== BET1L (BET1-like protein) in Homo sapiens [Q9NYM9] ==

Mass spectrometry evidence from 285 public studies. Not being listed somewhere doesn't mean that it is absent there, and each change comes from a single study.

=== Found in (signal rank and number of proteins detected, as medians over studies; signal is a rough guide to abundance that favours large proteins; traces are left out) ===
* articular chondrocytes | rank 1000 of 7200 (1 study)
* rectal cancer | rank 1500 of 4000 (1 study)
* SK-MEL-147 cells | rank 2100 of 8000 (1 study)
* CD4+ T cells | rank 2200 of 7700 (1 study)
* bone marrow plasma cells | rank 1700 of 3900 (1 study)
* HCT-15 cells | rank 2300 of 5900 (2 studies, 1100 to 3400)
* liver endothelial cells | rank 2700 of 8400 (1 study)
* SW1463 cells | rank 2800 of 8600 (1 study)
* blood outgrowth endothelial cells | rank 2700 of 8300 (1 study)
* BLM cells | rank 2600 of 7700 (1 study)
* cardiac endothelial cells | rank 2800 of 8400 (1 study)
* jejunal enterocytes | rank 2400 of 6200 (1 study)
* colon goblet cells | rank 2600 of 6800 (1 study)
* platelets | rank 2000 of 3800 (2 studies, 1500 to 2400)
* neutrophils | rank 1600 of 2500 (1 study)
* RC-K8 cells | rank 2900 of 7800 (1 study)
* aortic endothelial cells | rank 3100 of 8600 (1 study)
* sperm | rank 2700 of 6800 (2 studies, 2400 to 3100)
* HFFF2 cells | rank 2700 of 6700 (1 study)
* bile duct | rank 2300 of 4600 (1 study)
* IMR-90 cells | rank 3000 of 7500 (1 study)
* lung endothelial cells | rank 3200 of 8500 (1 study)
* kidney endothelial cells | rank 3200 of 8500 (1 study)
* AMO-1 cells | rank 2500 of 5300 (1 study)
* NCI-H1975 cells | rank 3100 of 7900 (1 study)
* leukemic stem/progenitor cells | rank 3200 of 7800 (1 study)
* Huh7 cells (Homo sapiens with Severe acute respiratory syndrome coronavirus 2) | rank 2800 of 5900 (2 studies, 2200 to 3400)
* MD55A3 cells | rank 3200 of 7700 (1 study)
* N/TERT-1 keratinocytes | rank 3000 of 6900 (1 study)
* jejunal mucosa | rank 2900 of 6400 (1 study)
* brain endothelial cells | rank 3400 of 8500 (1 study)
* EBC-1 cells | rank 2600 of 5000 (2 studies, 1400 to 3800)
* Merkel cell carcinoma xenograft tumor (Homo sapiens with Mus musculus) | rank 3800 of 11000 (1 study)
* A375 cells | rank 3000 of 6700 (2 studies, 2800 to 3200)
* iPSC-derived midbrain dopaminergic neurons | rank 3000 of 6800 (2 studies, 2000 to 4100)
* liver | rank 2600 of 4800 (3 studies, 2500 to 4700)
* induced pluripotent stem cells | rank 3300 of 8000 (5 studies, 3000 to 6200)
* iPSC-derived cardiomyocytes | rank 3500 of 8500 (2 studies, 3400 to 3500)
* lentoid bodies | rank 3500 of 8700 (1 study)
* hepatic progenitor cells | rank 2200 of 3400 (1 study)
* colon organoids | rank 3300 of 7500 (1 study)
* HUVEC | rank 3500 of 8500 (3 studies, 3400 to 4500)
* transplanted colon organoids | rank 3100 of 6700 (1 study)
* iPSC-derived dopaminergic neurons | rank 3600 of 8800 (1 study)
* granulosa cells | rank 2900 of 5700 (1 study)
* prostate cancer organoids | rank 3300 of 7100 (1 study)
* SU.86.86 cells | rank 3500 of 7900 (1 study)
* NT2-D1 cells | rank 2700 of 4800 (1 study)
* hTERT RPE-1 cells | rank 2400 of 3800 (1 study)
* H4 cells | rank 2800 of 5100 (1 study)
* exocrine pancreas | rank 3000 of 5800 (2 studies, 2300 to 3700)
* MDA-MB-231 cells | rank 3500 of 7800 (6 studies, 1900 to 4800)
* Huh7 cells (Homo sapiens with MERS coronavirus) | rank 3300 of 6900 (1 study)
* pericytes (Homo sapiens with Severe acute respiratory syndrome coronavirus 2) | rank 3200 of 6500 (1 study)
* T24 cells | rank 3600 of 7700 (2 studies, 3000 to 4100)
* A431 cells | rank 3600 of 7900 (3 studies, 2700 to 3800)
* mobilized peripheral blood CD34+ cells | rank 3700 of 8300 (1 study)
* prostate cancer cells | rank 3700 of 8400 (2 studies, 3100 to 4400)
* bone marrow stromal stem cells | rank 2500 of 3700 (1 study)
* colorectal tumor | rank 4100 of 10000 (1 study)
* PANC-1 cells | rank 3700 of 7800 (3 studies, 3100 to 4100)
* LPS141 cells | rank 3400 of 6600 (1 study)
* HaCaT cells | rank 3900 of 9000 (2 studies, 3800 to 4100)
* intestinal organoid monolayers (Homo sapiens with microbial community) | rank 3300 of 6300 (1 study)
* dermal fibroblasts | rank 3200 of 5900 (3 studies, 2200 to 5800)
* proximal tubular epithelial cells | rank 3400 of 6400 (1 study)
* SW480 cells | rank 3800 of 7900 (5 studies, 3100 to 4300)
* 22Rv1 cells | rank 3300 of 6000 (3 studies, 2500 to 4400)
* pericytes (Homo sapiens with Human immunodeficiency virus 1 with Severe acute respiratory syndrome coronavirus 2) | rank 3400 of 6500 (1 study)
* CHME3 cells | rank 2600 of 3800 (1 study)
* HepG2 cells | rank 3700 of 7400 (14 studies, middle half 3100 to 4300)
* skin fibroblasts | rank 3200 of 5700 (3 studies, 2500 to 3500)
* HT-29 cells | rank 4100 of 9100 (3 studies, 3600 to 4400)
* KM12 cells | rank 3200 of 5500 (2 studies, 2500 to 3900)
* breast tumor | rank 3100 of 4900 (3 studies, 2000 to 4000)
* HLE-B3 cells | rank 3000 of 4600 (1 study)
* MV4-11 cells | rank 4000 of 8100 (2 studies, 3500 to 4500)
* A2780 cells | rank 3900 of 7600 (2 studies)
* CD4+ CAR-T cells | rank 3200 of 5100 (1 study)
* PC-3 cells | rank 3900 of 7500 (5 studies, 3300 to 5000)
* HAP1 cells | rank 3800 of 7100 (4 studies, 810 to 4900)
* SK-MEL-2 cells | rank 3600 of 6600 (1 study)
* Jurkat cells | rank 4000 of 7900 (4 studies, 2700 to 5700)
* Huh7 cells | rank 3900 of 7600 (7 studies, 3200 to 5700)
* COR-L24 cells | rank 4100 of 8500 (1 study)
* HT-1080 cells | rank 3700 of 6900 (2 studies, 2100 to 5400)
* patient-derived tumoroids | rank 3700 of 6600 (1 study)
* placenta barrier model | rank 3800 of 7000 (1 study)
* HBEC3-KT cells | rank 3100 of 4600 (1 study)
* jejunal enteroids | rank 3700 of 6700 (1 study)
* Huh7 cells (Homo sapiens with SARS coronavirus) | rank 3700 of 6500 (1 study)
* DLD-1 cells | rank 4400 of 9300 (2 studies, 4000 to 4800)
* Ramos cells | rank 3800 of 6700 (2 studies, 3000 to 4600)
* HCT116 cells | rank 3900 of 7300 (10 studies, middle half 3300 to 4100)
* cancer-associated fibroblasts | rank 3800 of 6700 (2 studies, 3700 to 3900)
* lymphoma cell lines | rank 4400 of 9100 (1 study)
* SH-SY5Y cells | rank 4400 of 8900 (4 studies, 3900 to 5600)
* SW620 cells | rank 4000 of 7200 (2 studies)
* K562 cells | rank 3700 of 6200 (9 studies, middle half 3400 to 4700)
* fibroblasts | rank 3700 of 6100 (2 studies, 2600 to 4800)
* LNCaP cells | rank 4200 of 7700 (2 studies, 2900 to 5400)
* pancreatic islets | rank 3900 of 6900 (1 study)
* THP-1 macrophages | rank 3500 of 5600 (1 study)
* Hs 578T cells | rank 3600 of 5800 (1 study)
* pancreas | rank 3800 of 6200 (1 study)
* HEL cells | rank 3600 of 5500 (1 study)
* MM.1S cells | rank 3500 of 5400 (1 study)
* neural stem cells | rank 4400 of 8400 (2 studies, 3100 to 5700)
* colorectal adenoma | rank 3500 of 5200 (2 studies, 3300 to 3600)
* AML cells | rank 4000 of 6600 (1 study)
* 293T cells (Homo sapiens with Severe acute respiratory syndrome coronavirus 2) | rank 4200 of 7600 (1 study)
* OVSAHO cells | rank 3400 of 5000 (1 study)
* embryonic stem cells | rank 4100 of 7200 (3 studies, 3100 to 5600)
* 293T cells | rank 4200 of 7600 (1 study)
* bronchial epithelial cells | rank 3600 of 5500 (1 study)
* DKFZ-BT66 cells | rank 3700 of 5700 (1 study)
* trophectoderm-like cells | rank 4600 of 8600 (1 study)
* SUM159PT cells | rank 3600 of 5300 (1 study)
* ARPE-19 cells | rank 4600 of 8300 (1 study)
* HEK293T cells | rank 4300 of 7200 (5 studies, 3800 to 5200)
* NALM-6 cells | rank 4600 of 8100 (1 study)
* NCI-H2030 cells | rank 4000 of 6200 (1 study)
* mesenchymal stem cells | rank 4200 of 6800 (1 study)
* pericytes | rank 4100 of 6500 (1 study)
* pancreatic cancer cells | rank 4300 of 7000 (2 studies)
* neural progenitor cells | rank 4400 of 7500 (2 studies, 4300 to 4600)
* A549 cells | rank 4600 of 8100 (7 studies, 3500 to 5500)
* OPM-2 cells | rank 4700 of 8100 (1 study)
* RCC4 cells | rank 4100 of 6300 (1 study)
* KYSE-270 cells | rank 4800 of 8300 (1 study)
* Caco-2 cells (Homo sapiens with Severe acute respiratory syndrome coronavirus 2) | rank 4600 of 7400 (1 study)
* lung | rank 5300 of 9800 (2 studies, 4300 to 6200)
* MCF7 cells | rank 4900 of 8300 (5 studies, 3700 to 5800)
* AsPC-1 cells | rank 4400 of 6700 (1 study)
* Caco-2 cells | rank 4700 of 7400 (1 study)
* cholangiocytes | rank 4700 of 7500 (1 study)
* OECM-1 cells | rank 4500 of 6700 (1 study)
* U-87 MG cells | rank 4900 of 7900 (2 studies, 4300 to 5400)
* PSN1 cells | rank 5200 of 8900 (1 study)
* kidney tubular epithelial cells | rank 5300 of 9200 (1 study)
* Calu-3 cells | rank 4800 of 7400 (1 study)
* H441 cells | rank 4900 of 7700 (2 studies, 4700 to 5100)
* dermal microvascular endothelial cells | rank 4500 of 6500 (1 study)
* GAMG cells | rank 4800 of 7400 (1 study)
* cancer cell lines | rank 4600 of 6600 (1 study)
* T-REx-293 cells | rank 5400 of 8900 (1 study)
* A-498 cells | rank 4900 of 7400 (1 study)
* LS180 cells | rank 5900 of 11000 (1 study)
* HEK293 cells | rank 5000 of 7700 (3 studies, 3500 to 5800)
* Calu-3 cells (Homo sapiens with Severe acute respiratory syndrome coronavirus 2) | rank 4900 of 7400 (1 study)
* RKO cells | rank 4900 of 7300 (2 studies, 4800 to 5000)
* 1BR3-hTERT cells | rank 4900 of 7400 (1 study)
* TT cells | rank 5200 of 8100 (1 study)
* pancreatic neuroendocrine neoplasm | rank 4800 of 7000 (1 study)
* bone marrow mesenchymal stem cells | rank 4900 of 7100 (1 study)
* MDA-MB-468 cells | rank 6000 of 11000 (1 study)
* ovarian tumor | rank 5200 of 8100 (2 studies, 5100 to 5300)
* VCaP cells | rank 4900 of 7100 (1 study)
* SK-MEL-28 cells | rank 6100 of 11000 (1 study)
* MCF10A cells | rank 5000 of 7300 (4 studies, 3000 to 5900)
* valve interstitial cells | rank 5100 of 7600 (1 study)
* head and neck squamous cell carcinoma tumor | rank 5600 of 9200 (1 study)
* 1321N1 cells | rank 6200 of 11000 (1 study)
* BT-20 cells | rank 5400 of 8100 (1 study)
* MIA PaCa-2 cells | rank 5600 of 8600 (1 study)
* gastric cancer cell lines | rank 5200 of 7500 (1 study)
* endothelial colony forming cells | rank 5700 of 8300 (1 study)
* U2OS cells | rank 5900 of 8800 (2 studies, 5200 to 6700)
* NCI-H929 cells | rank 5900 of 8500 (1 study)

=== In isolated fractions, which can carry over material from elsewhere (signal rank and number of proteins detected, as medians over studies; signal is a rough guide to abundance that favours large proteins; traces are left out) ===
* A549 cells, early endosomes (Homo sapiens with Influenza A virus) | rank 800 of 7400 (1 study)
* SK-N-AS cells, plasma membrane | rank 740 of 4400 (1 study)
* ARPE-19 cells, late endosomes | rank 600 of 2400 (1 study)
* neuroblastoma xenograft, plasma membrane | rank 820 of 4300 (1 study)
* NLF cells, plasma membrane | rank 830 of 4300 (1 study)
* P493-6 cells, membranes | rank 700 of 2700 (1 study)
* SH-SY5Y cells, plasma membrane | rank 970 of 4600 (1 study)
* A549 cells, late endosomes (Homo sapiens with Influenza A virus) | rank 1400 of 7200 (1 study)
* IMR-5 cells, plasma membrane | rank 1200 of 4500 (1 study)
* NB-EBC1 cells, plasma membrane | rank 1300 of 5000 (1 study)
* glioblastoma cells, mitochondria-associated membranes | rank 2100 of 7500 (1 study)

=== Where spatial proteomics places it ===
* Golgi apparatus, including endosome and lysosome | HCC827 cells, MCF7 cells, NCI-H322 cells, U251 cells
* golgi apparatus | liver, HEK293 cells, SGBS adipocytes, CFBE41o- cells

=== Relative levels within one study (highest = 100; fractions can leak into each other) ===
* SK-BR-3 cells 100, BT-549 cells 66, HCC1187 cells 65, LCC2 cells 46, down to MCF7 cells 40
* HCC1419 cells 100, BT-20 cells 53, T47D cells 46, CAL-51 cells 40, down to HCC1143 cells 29
* MDA-MB-453 cells 100, MDA-MB-231 cells 66, BT-549 cells 60, MDA-MB-468 cells 53, down to SUM185PE cells 25
* G-361 cells 100, SK-MEL-3 cells 83, RPMI-7951 cells 78, A375 cells 60, down to SK-MEL-1 cells 35
* SU.86.86 cells 100, COR-L24 cells 65, KYSE-270 cells 41, TT cells 32
* SK-MEL-147 cells 100, BLM cells 69, Jurkat cells 61, NCI-H1975 cells 53, down to LPS141 cells 34
* fractions of HEK293T cells: REEP5-positive ER membrane vesicles 100, microsomes 39, whole 12
* fractions of MDA-MB-231 cells: small extracellular vesicles 100, blebbisomes 52, large extracellular vesicles 28, motile vesicles 25

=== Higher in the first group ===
* human A549-ACE2 cells; DZNep vs vehicle, SARS-CoV infected: 1.6× (n=4)
* primary B cells isolated from human peripheral blood and cultured; EBV infection (4 days) vs uninfected: 1.5× (n=3)
* primary B cells isolated from human peripheral blood and cultured; EBV infection (7 days) vs uninfected: 1.5× (n=3)
* primary B cells isolated from human peripheral blood and cultured; EBV infection (14 days) vs uninfected: 1.6× (n=3)
* primary B cells isolated from human peripheral blood and cultured; EBV infection (28 days) vs uninfected: 1.7× (n=3)
* surgically resected breast tissue from patients with triple-negative breast cancer; triple-negative breast tumor vs matched adjacent non-tumor tissue: 2.2× (n=9)
* cultured human cells; STM METTL3 inhibitor vs DMSO: 1.4× (n=4)
* human HEK293T cells; cysteine-free medium vs complete medium (24 h): 1.6× (n=4)
* human induced pluripotent stem cells undergoing hepatogenic differentiation; day 12 of hepatogenic differentiation vs day 0 undifferentiated: 2.3× (n=4)
* human HMC3 microglial cells; narciclasine (24 h) vs DMSO: 1.6× (n=3)
* human HMC3 microglial cells; Torin2 (24 h) vs DMSO: 1.7× (n=3)
* NP-40-insoluble fraction of human IMR90 lung fibroblasts; replicative senescent vs proliferative: 1.7× (n=4)
* H9 human embryonic stem cells differentiating into induced neurons by NGN2 induction; day 1 vs day 0 of neuronal differentiation: 1.4× (n=2)
* human Ff-I01 iPSCs differentiated into hepatocyte-like cells in 2D culture; day 9 of differentiation vs day 0 iPSCs: 1.7× (n=3)
* human Ff-I01 iPSCs differentiated into hepatocyte-like cells in 2D culture; day 11 of differentiation vs day 0 iPSCs: 4.3× (n=3)
* human Ff-I01 iPSCs differentiated into hepatocyte-like cells in 2D culture; day 13 of differentiation vs day 0 iPSCs: 8.6× (n=3)
* human Ff-I01 iPSCs differentiated into hepatocyte-like cells in 2D culture; day 17 of differentiation vs day 0 iPSCs: 16× (n=2)
* human Ff-I01 iPSCs differentiated into hepatocyte-like cells in 2D culture; day 21 of differentiation vs day 0 iPSCs: 6.5× (n=3)
* human JeKo-1 mantle cell lymphoma cells with CRISPR activation; CTL019 CAR-T cells (3 days) vs no CAR-T cells, non-targeting control: 2× (n=3)
* human K562 leukemia cells; CDS2 knockout vs control sgRNA: 2× (n=4)
* lysosomes isolated by Lyso-IP from human K562 CRISPRi cells (total lysosomal extract); ATP6V1E1 knockdown vs non-targeting control: 2.6× (n=3)
* liver tissue from patients with hepatocellular carcinoma; hepatocellular carcinoma tumor vs adjacent non-tumor tissue: 2.1× (n=124)
* human LM3 hepatocellular carcinoma cells; MALAT1 knockdown vs negative control: quantified only in MALAT1 knockdown (n=3)
* human LNCaP prostate cancer cells vs human RWPE-1 benign prostate epithelial cells; LNCaP prostate cancer cells vs benign RWPE-1 cells, both in MEM: 2.3× (n=3)
* human LNCaP cells grown in charcoal-stripped serum medium; 10 nM R1881 vs ethanol vehicle: 1.6× (n=3)
* lung tissue of non-small cell lung cancer patients; lung tumor vs normal tumor-adjacent tissue: 1.5× (n=25)
* membrane proteins from human lung adenocarcinoma cell lines; CL1-5 cell line vs CL1-0 cell line: 1.6× (n=3)
* human MDA-MB-231 breast cancer cells; palbociclib (7 days) vs DMSO, in serum-containing medium: 1.4× (n=2)
* human MDA-MB-231 breast cancer cells; palbociclib (7 days) vs DMSO, serum-free medium for the last 24 h: 1.5× (n=3)
* WHO grade I meningioma tumour tissue from patients; formalin-fixed paraffin-embedded vs fresh frozen preservation: 3.6× (n=8)
* primary human myotubes differentiated in culture from skeletal muscle myoblasts in serum-free medium; IGF1 supplementation vs none, day 3 of differentiation: 2.1× (n=4)
* human OCI-Ly18 diffuse large B cell lymphoma cells; DOT1L inhibitor plus EZH2 inhibitor vs DMSO: 1.6× (n=4)
* human PaTu-8902 pancreatic cancer cells; 5 uM brequinar (7 days) vs DMSO: 1.3× (n=3)
* human PC3 prostate cancer cells vs human RWPE-1 benign prostate epithelial cells; PC3 prostate cancer cells vs benign RWPE-1 cells, both in MEM: 1.7× (n=3)
* human SEM B-cell acute lymphoblastic leukemia cells carrying an auxin-inducible degron on CTCF; CTCF degradation by IAA (48 h) vs untreated: 1.3× (n=3)
* in vitro differentiated human SGBS adipocytes; 10 µM TBBPA vs DMSO (8 days): 1.6× (n=4)
* human SH-SY5Y neuroblastoma cells; retinoic acid in 10% FBS for 6 days vs undifferentiated: 2.5× (n=3)
* PMA-differentiated human THP-1 macrophages vs human THP-1 cells; PMA-differentiated M0 macrophages vs undifferentiated THP-1 monocytes: 1.6× (n=3)
* tissue-engineered human veins; reconditioning with whole blood vs decellularized: 1.8× (n=15)

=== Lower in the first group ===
* human 22Rv1 prostate cancer cells vs human RWPE-1 benign prostate epithelial cells; 22Rv1 prostate cancer cells vs benign RWPE-1 cells, both in MEM: 1.6× (n=3)
* human neural stem cells differentiated in culture for 14 days vs human neural stem cells in culture; 14 days of differentiation (PBS) vs undifferentiated: 1.9× (n=3)
* human DU145 prostate cancer cells; GC7 vs untreated: 2.7× (n=3)
* embryoid bodies differentiated from human hi12 iPSCs vs human hi12 induced pluripotent stem cells; embryoid bodies vs iPSCs: 1.4× (n=3)
* embryoid bodies differentiated from human H9 embryonic stem cells vs human H9 embryonic stem cells; embryoid body differentiation vs undifferentiated stem cells: 1.3× (n=3)
* FACS-sorted erythroid cells from in vitro differentiation of human CD34+ hematopoietic stem and progenitor cells; polychromatophilic stage vs late basophilic stage: 2.1× (n=4)
* laser-microdissected epithelial cells from human fallopian tube lesions and high-grade serous carcinoma; invasive carcinoma vs FOXJ1-negative epithelium: 1.8× (n=6)
* human NCI-H1299 lung adenocarcinoma cells; PFN1 overexpression vs empty vector: 3× (n=3)
* human HCT15 colon cancer cells; 0.2 mM palmitic acid (24 h) vs BSA vehicle: 1.6× (n=6)
* human HEK293T cells; 10-fold excess cysteine vs complete medium (24 h): 1.9× (n=4)
* human Hep3B hepatoma cells with endogenous PNPLA3 (HiBiT-tagged); PNPLA3-I148M vs wild-type PNPLA3, both treated with oleic acid for 16 h: 1.4× (n=8)
* human hiPSC-derived Ngn2-induced neurons vs human hiPSCs; Ngn2-induced neurons (18 days) vs hiPSCs: 4.5× (n=2)
* H9 human embryonic stem cells differentiating into induced neurons by NGN2 induction; day 10 vs day 0 of neuronal differentiation: 1.9× (n=2)
* H9 human embryonic stem cells differentiating into induced neurons by NGN2 induction; day 12 vs day 0 of neuronal differentiation: 2.5× (n=2)
* human KOLF2.1J iPSCs differentiated into neurons in culture; day 3 of neuronal differentiation vs undifferentiated iPSCs: 1.9× (n=5)
* human KOLF2.1J iPSCs differentiated into neurons in culture; day 14 of neuronal differentiation vs undifferentiated iPSCs: 1.8× (n=5)
* human MM1.S multiple myeloma cells; dexamethasone plus spironolactone 10 µM vs solvent control: 2.5× (n=4)
* human MOLM-14 acute myeloid leukemia cells; 100 nM crenolanib vs DMSO control: 1.7× (n=3)
* formalin-fixed paraffin-embedded pancreas tissue from people; pancreatoblastoma vs acinar cell carcinoma: quantified only in acinar carcinoma (n=10)
* laser-microdissected cells from formalin-fixed prostate tissue of a patient with signet ring cell carcinoma; signet ring carcinoma cells vs non-cancerous epithelial cells: 2.4× (n=3)
* human RPE1 cells arrested in G1 with palbociclib; enlarged cells vs contact-inhibited cells, both in palbociclib for 6 days: 1.3× (n=3)
* human U251 glioblastoma cells under continuous temozolomide treatment; temozolomide for 6 days vs untreated: 2.4× (n=5)

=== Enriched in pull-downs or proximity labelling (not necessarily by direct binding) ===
* streptavidin pull-downs of biotinylated proteins from human cells expressing TurboID constructs; TurboID-KCNK3 pull-down vs YFP or empty-vector control: quantified only in TurboID-KCNK3 (n=4)
* GFP-nanobody pull-downs from human endothelial cells expressing mEGFP-tagged proteins; mEGFP-STXBP5 VAMP-like domain pull-down vs mEGFP alone: quantified only in VLD pull-down (n=3)
* streptavidin pull-downs of biotinylated proteins from human HEK293 cells; TurboID-CFTR WT pull-down vs non-transfected cells: quantified only in TurboID-CFTR WT (n=4)
* Strep-Tactin pull-downs from human HEK293 cells with doxycycline-induced tagged protein expression; SLC12A6 pull-down vs GFP-SH control pull-down: quantified only in SLC12A6 bait (n=2)
* GFP-Trap pull-downs from human HEK293 cells overexpressing EGFP-tagged constructs; EGFP-MAST1 truncation mast27 pull-down vs EGFP alone: quantified only in MAST1 trunc 27 (n=3)
* GFP-Trap pull-downs from human HEK293 cells overexpressing EGFP-tagged constructs; EGFP-MAST1 truncation mast116 pull-down vs EGFP alone: quantified only in MAST1 trunc 116 (n=3)
* GFP-Trap pull-downs from human HEK293 cells overexpressing EGFP-tagged constructs; EGFP-MAST1 truncation mast168 pull-down vs EGFP alone: quantified only in MAST1 trunc 168 (n=3)
* streptavidin pull-downs of biotinylated proteins from human Flp-In T-REx 293 cells expressing TurboID fusions; TurboID-TMEM192 vs cytosolic TurboID-NES, both after starvation and replenishment: quantified only in TMEM192 replenished (n=3)
* streptavidin pull-downs of biotinylated proteins from human MRC-5/hTERT lung fibroblasts expressing TurboID fusions; IFNAR1-TurboID vs Lyn11-GFP-TurboID, no IFN-α2: 20× (n=2)
* streptavidin pull-downs of biotinylated proteins from human MRC-5/hTERT lung fibroblasts expressing TurboID fusions; IFNAR1-TurboID vs Lyn11-GFP-TurboID, both with IFN-α2 for 20 min: 19× (n=3)
* streptavidin pull-downs of biotinylated proteins from human MRC-5/hTERT lung fibroblasts expressing TurboID fusions; IFNAR1-TurboID vs Lyn11-GFP-TurboID, both with IFN-α2 for 60 min: 14× (n=3)

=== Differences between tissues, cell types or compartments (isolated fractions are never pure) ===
* Homo sapiens A549 cells; late vs early endosomes, infected without amphotericin B: 1.9× lower (n=3)
* Homo sapiens CD4+ T cells; membrane/organelle fraction vs cytosol, resting cells: 4.3× higher (n=3)
* Homo sapiens; immortalized HCMEC/D3 cells vs primary HBMVEC: 1.5× lower (n=3)
* extracellular vesicles from human MDA-MB-231 breast cancer cells; MoVes vs small EVs: 3.8× lower (n=3)
* Homo sapiens; PC3 vs 22RV1 cells, both vehicle controls in full medium: 2× lower (n=2)

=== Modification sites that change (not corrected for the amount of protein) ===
* K72 ubiquitination (GlyGly-Lys) (Q9NYM9): human A549-ACE2 cells; SARS-CoV-2 infection (24 h) vs mock: quantified only in SARS-CoV-2 24 h (n=4)
* S37 phosphorylation (Q9NYM9): human cardiac myocytes (HCM) in culture; 10% serum (10 min) vs untreated: 2.7× higher (n=4)
* S37 phosphorylation (Q9NYM9): human HaCaT cells; 10% serum (10 min) vs untreated: 5.1× higher (n=4)
* S37 phosphorylation (Q9NYM9): human ML-1 cells; 10% serum (10 min) vs untreated: 6.9× higher (n=4)
* S37 phosphorylation (Q9NYM9): human SW-480 colorectal adenocarcinoma cells; LB-100 (4 µM, 12 h) vs untreated: 2.2× higher (n=4)
* S9 phosphorylation (Q9NYM9): human MCF-7 breast cancer cells; FGF4 (1 h) vs untreated: 2.6× higher (n=3)
* S9 phosphorylation (Q9NYM9): human OE19 oesophageal adenocarcinoma cells; lapatinib (24 h) vs DMSO: 1.6× higher (n=3)
* S9 phosphorylation (Q9NYM9): human OVCAR5 ovarian cancer cells; cisplatin for 24 h vs untreated, V5 control cells: 1.9× lower (n=4)
* S9 phosphorylation (Q9NYM9): human OVCAR5 ovarian cancer cells; cisplatin for 24 h vs untreated, V5-CT45 cells: 1.9× lower (n=4)
* S9 phosphorylation (Q9NYM9): human PANC-1 pancreatic carcinoma cells; vvDD-IL2 vaccinia virus infection vs mock: 1.4× higher (n=4)
* S9 phosphorylation (Q9NYM9): human retinal pigment epithelial cells; USP7 inhibitor (4 h) vs untreated: 1.4× higher (n=2)
* S9 phosphorylation (Q9NYM9): human retinal pigment epithelial cells; okadaic acid vs untreated: 1.4× higher (n=3)
* S9 phosphorylation (Q9NYM9): human RPE1 epithelial cells; DYRK1B-SFB overexpression (doxycycline, 36 h) vs DYRK1B control line: 1.7× higher (n=2)
* S9 phosphorylation (Q9NYM9): human RPE-1 retinal pigment epithelial cells; DYRK1A(WT)-SFB overexpression vs parental: 3.8× higher (n=4)
* S9 phosphorylation (Q9NYM9): human RPE-1 retinal pigment epithelial cells; kinase-dead DYRK1A(K188R)-SFB vs wild-type DYRK1A-SFB overexpression: 2.1× lower (n=4)
* S9 phosphorylation (Q9NYM9): differentiated human SGBS adipocytes at day 12; 2 µM rosiglitazone vs solvent control: 3.9× lower (n=4)
* S9 phosphorylation (Q9NYM9): differentiated human SGBS adipocytes at day 12 vs human SGBS preadipocytes; differentiated adipocytes (solvent) vs preadipocytes: 6.2× higher (n=4)